## Uncharacterized protein (GRK2), Equus caballus

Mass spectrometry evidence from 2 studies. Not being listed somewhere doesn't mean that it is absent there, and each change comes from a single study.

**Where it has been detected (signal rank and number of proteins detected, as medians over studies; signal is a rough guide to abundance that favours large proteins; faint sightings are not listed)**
• left ventricle [#1800 of 3600 (2 studies, 640 to 3000)]
• left atrium [#1900 of 3800 (2 studies, 880 to 2900)]
• right atrium [#2000 of 3900 (2 studies, 1000 to 2900)]
• right ventricle [#2900 of 4600 (1 study)]